Methionine aminopeptidase 2 (5565353), Aedes aegypti

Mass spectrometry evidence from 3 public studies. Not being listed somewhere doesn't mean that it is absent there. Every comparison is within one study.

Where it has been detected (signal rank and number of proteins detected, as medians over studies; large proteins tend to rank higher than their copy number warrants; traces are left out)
embryo (Aedes aegypti with Wolbachia pipientis)	#270 of 1000 (1 study)
Aag-2 cells (Aedes aegypti with Chikungunya virus)	#310 of 1300 (1 study)
Aag-2 cells	#340 of 1400 (1 study)
testis (Aedes aegypti with Wolbachia pipientis)	#640 of 2400 (1 study)
larva	#570 of 860 (1 study)